Oryctolagus cuniculus G1SCP8 (FERM domain-containing protein)

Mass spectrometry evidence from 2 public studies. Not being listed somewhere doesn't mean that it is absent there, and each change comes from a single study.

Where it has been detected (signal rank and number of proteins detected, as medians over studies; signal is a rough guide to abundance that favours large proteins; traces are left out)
- heart left ventricle — rank 110 of 4300 (1 study)
- liver — rank 250 of 1100 (1 study)
- liver (Oryctolagus cuniculus with Rabbit haemorrhagic disease virus) — rank 310 of 1200 (1 study)